# Agbl5, Cytosolic carboxypeptidase-like protein 5, Mus musculus

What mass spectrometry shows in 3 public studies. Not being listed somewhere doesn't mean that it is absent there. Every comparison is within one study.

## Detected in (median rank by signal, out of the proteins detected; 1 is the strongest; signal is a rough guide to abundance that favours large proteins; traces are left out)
- round spermatids [no. 3600 of 7000 (1 study)]
- testis [no. 5100 of 8400 (1 study)]

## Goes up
- early pachytene vs zygotene spermatocytes — sorted male germ cells from mouse testis — 4.6x (n=3)

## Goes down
- Compound 27 Elovl1 inhibitor (5 days) vs vehicle — cytoplasmic fraction of bone marrow cells from INR leukemic mice co-cultured with bone marrow endothelial cells — 3.3x (n=3)